## VIT_08s0040g02540, diaminopimelate epimerase in Vitis vinifera [F6HQY5]

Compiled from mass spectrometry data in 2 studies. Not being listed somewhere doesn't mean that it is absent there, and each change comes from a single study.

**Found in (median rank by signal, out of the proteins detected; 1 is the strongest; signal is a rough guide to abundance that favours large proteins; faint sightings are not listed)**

- berry mesocarp — no. 540 of 1400 (1 study)
- leaf — no. 830 of 2900 (1 study)
- leaf (Vitis vinifera with Grapevine red blotch virus) — no. 850 of 3000 (1 study)
- young leaf — no. 1300 of 2400 (1 study)
- young leaf (Vitis vinifera with Grapevine red blotch virus) — no. 1300 of 2400 (1 study)
- leaf petiole — no. 2300 of 3900 (1 study)
- leaf petiole (Vitis vinifera with Grapevine red blotch virus) — no. 2400 of 4000 (1 study)

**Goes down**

- veraison vs pre-veraison — berry mesocarp of Niagara Rosada grapevine — 3-fold (n=3)
- post-veraison vs pre-veraison — berry mesocarp of Niagara Rosada grapevine — 1.9-fold (n=3)